sdaB (L-serine dehydratase 2) in Escherichia coli [P30744]

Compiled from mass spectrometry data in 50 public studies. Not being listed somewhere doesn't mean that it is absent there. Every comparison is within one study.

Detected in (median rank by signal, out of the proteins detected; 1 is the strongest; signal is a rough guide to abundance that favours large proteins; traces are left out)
- cultured cells (Escherichia coli with Escherichia virus T7) [no. 200 of 2700 (1 study)]
- cultured cells [no. 450 of 1900 (40 studies, middle half 310 to 930)]
- cultured cells (Escherichia coli with Escherichia phage hildybeyeler) [no. 1300 of 2400 (1 study)]

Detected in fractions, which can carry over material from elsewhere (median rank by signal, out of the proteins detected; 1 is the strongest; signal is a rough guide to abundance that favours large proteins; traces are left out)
- cultured cells, membrane vesicles, gradient fraction 8 [no. 74 of 2000 (1 study)]
- cultured cells, membrane vesicles [no. 71 of 1500 (1 study)]
- cultured cells, membrane vesicles, gradient fraction 7 [no. 120 of 2000 (1 study)]
- cultured cells, membrane vesicles, gradient fraction 10 [no. 100 of 1100 (1 study)]
- cultured cells, membrane vesicles, gradient fraction 11 [no. 160 of 1900 (1 study)]
- cultured cells, membranes [no. 160 of 2000 (1 study)]
- cultured cells, membrane vesicles, gradient fraction 6 [no. 190 of 2000 (1 study)]
- cultured cells, membrane vesicles, gradient fraction 5 [no. 240 of 2000 (1 study)]
- cultured cells, membrane vesicles, gradient fraction 4 [no. 290 of 2000 (1 study)]
- cultured cells, 20S particles [no. 260 of 1100 (1 study)]

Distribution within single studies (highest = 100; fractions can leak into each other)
- fractions of cultured cells: membrane vesicles, gradient fraction 8 100, membrane vesicles 94, membrane vesicles, gradient fraction 7 76, membrane vesicles, gradient fraction 10 67, down to membrane vesicles, gradient fraction 3 35

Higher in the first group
- periplasmic hGH production (OmpA signal peptide) vs empty vector — Escherichia coli W3110 Δrha cells carrying a rhamnose-inducible expression vector, grown in LB — 2.2-fold (n=3)
- 90 min outgrowth vs stationary phase (0 min) — Escherichia coli K-12 cells growing in LB — 11-fold (n=2)
- reduced CM-AMP1 (sub-lethal) vs untreated — Escherichia coli K-12 cultures — 7.3-fold (n=5)
- nitroxoline-resistant mutant M7 vs wild type — Escherichia coli ATCC 25922 grown to early stationary phase in Mueller-Hinton broth — 5.7-fold (n=4)
- nitroxoline-resistant mutant M10 vs wild type — Escherichia coli ATCC 25922 grown to early stationary phase in Mueller-Hinton broth — 3.4-fold (n=4)
- lon E240K suppressor vs rnpA49 parent, both at 30 C — Escherichia coli K-12 MG1655 cultures — 1.5-fold (n=2)
- lon E240K suppressor vs rnpA49 parent, both at 40 C — Escherichia coli K-12 MG1655 cultures — 1.6-fold (n=2)
- 5x rnpA49 amplification vs rnpA49 parent, both at 30 C — Escherichia coli K-12 MG1655 cultures — 1.4-fold (n=2)
- 5x rnpA49 amplification vs rnpA49 parent, both at 40 C — Escherichia coli K-12 MG1655 cultures — 1.8-fold (n=2)
- tusA deletion vs wild type — Escherichia coli BW25113 cells grown anaerobically in LB with nitrate — 2.8-fold (n=3)
- mnmA deletion vs wild type — Escherichia coli BW25113 cells grown anaerobically in LB with nitrate — 2-fold (n=3)
- corramycin (0.125x MIC) vs DMSO — Escherichia coli ATCC 25922 cells grown in LB to early stationary phase — 4.3-fold (n=4)
- glucose plus casamino acids vs glucose only, strain LY177 — Escherichia coli cells grown in M9 minimal medium — quantified only in LY177 CAA (n=3)
- EPEC-1 infection (2 h) vs uninfected — human SNU-C5 colorectal cancer cells — 7.1-fold (n=2)
- EPEC-2 infection (2 h) vs uninfected — human SNU-C5 colorectal cancer cells — 6.2-fold (n=2)
- EPEC-1 TirAA infection (2 h) vs uninfected — human SNU-C5 colorectal cancer cells — 9.2-fold (n=2)

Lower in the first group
- L31 deletion vs wild type — Escherichia coli K-12 MG1655 cells — 1.8-fold (n=3)
- periplasmic hGH production (PhoA signal peptide) vs empty vector — Escherichia coli W3110 Δrha cells carrying a rhamnose-inducible expression vector, grown in LB — quantified only in empty vector (n=3)
- aerobic vs anaerobic growth, wild type — Escherichia coli K-12 MG1655 cells grown in MOPS glucose minimal medium — 4.1-fold (n=3)
- carbon starvation (4 h in M9 salts without carbon) vs exponential growth in LB — Escherichia coli K-12 cultures grown in LB — 7.6-fold (n=2)
- early stationary phase vs exponential phase — Escherichia coli K-12 DH5α cells grown in M9LB medium — 3-fold (n=3)
- 2,2'-dipyridyl (iron chelation) vs no chelator, in tusA deletion — Escherichia coli BW25113 cells grown anaerobically in LB with nitrate — 6-fold (n=3)
- tolC ybjP double deletion vs wild type, exponential phase — Escherichia coli BW25113 cells grown in Mueller Hinton broth, exponential phase — 2.6-fold (n=3)
- tolC ybjP double deletion vs wild type, stationary phase — Escherichia coli BW25113 cells grown in Mueller Hinton broth, stationary phase — 6.6-fold (n=3)

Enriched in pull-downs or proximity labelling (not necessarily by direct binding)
- probe A-PM-P2 50 µM vs DMSO — probe-labelled Escherichia coli K-12 cells, avidin pull-down — 3.7-fold (n=4)
- phosphohistidine analog probe pull-down vs methyl control probe pull-down — photoaffinity probe streptavidin pull-downs from Escherichia coli K-12 lysate — 3-fold (n=3)